# APZ42_024812 (Cyanophycinase), Daphnia magna

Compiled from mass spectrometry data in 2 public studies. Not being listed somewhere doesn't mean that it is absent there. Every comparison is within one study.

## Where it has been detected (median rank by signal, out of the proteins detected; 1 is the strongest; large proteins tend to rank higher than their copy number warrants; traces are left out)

  whole organism; no. 480 of 2300 (1 study)
  whole body; no. 1100 of 4400 (1 study)
  gut; no. 2400 of 5000 (1 study)